# Acute ferric ammonium citrate loading in human HEK-293 cells

HEK-293 cells were given 16 mM ferric ammonium citrate (FAC) for 4 hours and compared with vehicle-treated cells. FAC is a soluble iron source used to model iron overload, which can cause ferroptosis, a cell death driven by iron-catalysed lipid peroxidation. Cells sense iron through iron regulatory proteins that control translation of mRNAs bearing iron-responsive elements.

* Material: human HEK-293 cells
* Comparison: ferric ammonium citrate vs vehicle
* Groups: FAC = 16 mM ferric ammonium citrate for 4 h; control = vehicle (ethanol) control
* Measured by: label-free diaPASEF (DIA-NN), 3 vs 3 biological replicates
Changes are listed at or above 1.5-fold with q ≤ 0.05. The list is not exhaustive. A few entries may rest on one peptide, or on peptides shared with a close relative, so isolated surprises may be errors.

Of 9169 proteins compared, 32 were higher and 14 lower in “FAC” than in “control”.

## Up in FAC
* NDFIP1 (NEDD4 family-interacting protein 1) [Q9BT67]; 3.2-fold, 3/3 agree
* ITM2B (Integral membrane protein 2B) [Q9Y287]; 2.8-fold, 3/3 agree
* TMEM59 (Transmembrane protein 59) [Q9BXS4]; 2.7-fold, 3/3 agree
* NTN1 (Netrin-1) [O95631]; 2.7-fold, 3/3 agree
* NDFIP2 (NEDD4 family-interacting protein 2) [Q9NV92]; 2.7-fold, 3/3 agree
* APLP2 (Amyloid beta precursor like protein 2) [Q06481]; 2.6-fold, 3/3 agree
* LAPTM4B (Lysosomal-associated transmembrane protein 4B) [Q86VI4]; 2.6-fold, 3/3 agree
* NPDC1 (Neural proliferation differentiation and control protein 1) [Q9NQX5]; 2.6-fold, 3/3 agree
* ITM2C (Integral membrane protein 2C) [Q9NQX7]; 2.4-fold, 3/3 agree
* NRP2 (Neuropilin-2) [O60462]; 2.3-fold, 3/3 agree
* MDK (Midkine) [P21741]; 2.1-fold, 3/3 agree
* HTRA1 (Serine protease HTRA1) [Q92743]; 2.1-fold, 3/3 agree
* APP (Amyloid-beta precursor protein) [P05067]; 2.1-fold, 3/3 agree
* GINM1 (Glycoprotein integral membrane protein 1) [Q9NU53]; 2.1-fold, 3/3 agree
* INSIG1 (Insulin-induced gene 1 protein) [O15503]; 1.9-fold, 3/3 agree
* TNFRSF1A (Tumor necrosis factor receptor superfamily member 1A) [P19438]; 1.8-fold, 3/3 agree
* ACVR1B (Activin receptor type-1B) [P36896]; 1.8-fold, 3/3 agree
* CRIM1 (Cysteine-rich motor neuron 1 protein) [Q9NZV1]; 1.8-fold, 3/3 agree
* GAL (Galanin peptides) [P22466]; 1.7-fold, 3/3 agree
* NEO1 (Neogenin) [Q92859]; 1.7-fold, 3/3 agree
* TMEM248 (Transmembrane protein 248) [Q9NWD8]; 1.7-fold, 3/3 agree
* LAPTM4A (Lysosomal-associated transmembrane protein 4A) [Q15012]; 1.7-fold, 3/3 agree
* ADAMTS1 (A disintegrin and metalloproteinase with thrombospondin motifs 1) [Q9UHI8]; 1.6-fold, 3/3 agree
* LRIG3 (Leucine-rich repeats and immunoglobulin-like domains protein 3) [Q6UXM1]; 1.6-fold, 3/3 agree
* TAX1BP1 (Tax1-binding protein 1) [Q86VP1]; 1.6-fold, 3/3 agree
* UGCG (Ceramide glucosyltransferase) [Q16739]; 1.6-fold, 3/3 agree
* UBL3 (Ubiquitin-like protein 3) [O95164]; 1.6-fold, 3/3 agree
* GPC3 (Glypican-3) [P51654]; 1.6-fold, 3/3 agree
* NRP1 (Neuropilin-1) [O14786]; 1.6-fold, 3/3 agree
* TM7SF3 (Transmembrane 7 superfamily member 3) [Q9NS93]; 1.5-fold, 3/3 agree
* RNF128 (E3 ubiquitin-protein ligase RNF128) [Q8TEB7]; 1.5-fold, 3/3 agree
* CLK1 (Dual specificity protein kinase CLK1) [P49759]; 1.5-fold, 3/3 agree

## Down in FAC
* LGMN (Legumain) [Q99538]; 4.3-fold, 3/3 agree
* HAPLN2 (Hyaluronan and proteoglycan link protein 2) [Q9GZV7]; 3.9-fold, 3/3 agree
* SLC4A8 (Electroneutral sodium bicarbonate exchanger 1) [Q2Y0W8]; 3.3-fold, 2/2 agree
* ID3 (DNA-binding protein inhibitor ID-3) [Q02535]; 2.7-fold, 3/3 agree
* ID1 (DNA-binding protein inhibitor ID-1) [P41134]; 2.4-fold, 3/3 agree
* IREB2 (Iron-responsive element-binding protein 2) [P48200]; 2.4-fold, 3/3 agree
* ZNF440 (Zinc finger protein 440) [Q8IYI8]; 2.1-fold, 2/2 agree
* UBALD1 (UBA-like domain-containing protein 1) [Q8TB05]; 1.9-fold, 3/3 agree
* PLP2 (Proteolipid protein 2) [Q04941]; 1.7-fold, 3/3 agree
* LSM10 (U7 snRNA-associated Sm-like protein LSm10) [Q969L4]; 1.6-fold, 3/3 agree
* NEIL3 (Endonuclease 8-like 3) [Q8TAT5]; 1.6-fold, 3/3 agree
* FNIP1 (Folliculin-interacting protein 1) [Q8TF40]; 1.6-fold, 3/3 agree
* UBL5 (Ubiquitin-like protein 5) [Q9BZL1]; 1.6-fold, 3/3 agree
* MMADHC (Cobalamin trafficking protein CblD) [Q9H3L0]; 1.6-fold, 3/3 agree

Iron regulatory protein 2 (IREB2) is down 2.4-fold, consistent with its iron-triggered degradation, while amyloid precursor protein, whose mRNA carries an iron-responsive element, is up 2.1-fold. Many of the increased proteins are membrane proteins of the secretory and lysosomal pathway, such as LAPTM4A/B, ITM2B/C, TMEM59 and NDFIP1/2. The iron dose is very high and the exposure short, so these are early responses.